XP_020922076.1 pyrroline-5-carboxylate reductase 1, mitochondrial isoform X3 in Sus scrofa

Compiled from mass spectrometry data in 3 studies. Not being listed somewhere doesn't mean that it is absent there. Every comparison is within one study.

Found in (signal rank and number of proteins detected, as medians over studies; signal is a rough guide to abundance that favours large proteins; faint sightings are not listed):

• muscle satellite cells; no. 320 of 2700 (1 study)
• skeletal muscle; no. 920 of 1800 (2 studies, 850 to 1000)
• skeletal muscle (thigh); no. 1000 of 1700 (1 study)
• skeletal muscle (upper arm); no. 1000 of 1600 (1 study)